Gallus gallus NOC3L (Nucleolar complex protein 3 homolog) [A0A1D5PGG8]

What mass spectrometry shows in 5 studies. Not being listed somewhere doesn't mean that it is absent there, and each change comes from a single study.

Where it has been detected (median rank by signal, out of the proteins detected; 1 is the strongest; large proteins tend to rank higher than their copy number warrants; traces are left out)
midbrain | rank 1000 of 5800 (1 study)
DT40 cells | rank 1600 of 5100 (2 studies, 1500 to 1600)
chondrogenic micromass culture | rank 2100 of 5900 (1 study)

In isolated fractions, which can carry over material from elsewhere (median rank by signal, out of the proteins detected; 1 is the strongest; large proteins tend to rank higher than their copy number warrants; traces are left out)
cultured cells, chromosome scaffold | rank 7 of 300 (1 study)
DT40 cells, chromatin | rank 1200 of 4200 (1 study)

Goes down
chondrogenic micromass cultures from chicken embryonic limb bud chondroprogenitor cells | day 15 vs day 1 of chondrogenic culture | 1.6x (n=3)
chondrogenic micromass cultures from chicken embryonic limb bud chondroprogenitor cells | day 6 vs day 1 of chondrogenic culture | 1.6x (n=3)